== Tc00.1047053509229.80 – Mitochondrial processing peptidase alpha subunit, putative, Trypanosoma cruzi ==

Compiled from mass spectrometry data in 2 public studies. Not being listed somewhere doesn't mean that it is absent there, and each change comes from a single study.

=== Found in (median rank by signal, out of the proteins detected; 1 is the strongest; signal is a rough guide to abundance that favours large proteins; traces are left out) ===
epimastigotes | no. 460 of 7500 (1 study)
cultured cells | no. 480 of 1900 (1 study)
amastigotes | no. 820 of 4700 (1 study)
trypomastigotes | no. 730 of 3400 (1 study)
cultured cells | no. 580 of 1900 (1 study)

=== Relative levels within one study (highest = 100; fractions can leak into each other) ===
epimastigotes 100, trypomastigotes 62, amastigotes 45

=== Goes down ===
amastigote vs epimastigote stage — Trypanosoma cruzi CL Brener parasites — 2.3x (n=8)